## PFK27 (6-phosphofructo-2-kinase 2) in Saccharomyces cerevisiae

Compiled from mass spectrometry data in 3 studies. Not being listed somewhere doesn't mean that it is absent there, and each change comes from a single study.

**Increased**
* Saccharomyces cerevisiae cells | 42 °C for 60 min vs 25 °C, Hsf1-depleted Msn2/4-deleted cells | quantified only in Mutant pellet 42C (n=3)

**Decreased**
* chromatin fraction of alpha-factor G1-arrested Saccharomyces cerevisiae cells | Zeocin vs untreated, in wild-type cells | 1.4-fold (n=3)

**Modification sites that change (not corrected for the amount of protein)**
* S158 phosphorylation (Q12471): Saccharomyces cerevisiae wild-type cells grown in synthetic dextrose complete medium | nitrogen starvation vs exponential growth, wild type | 2.8-fold lower (n=6)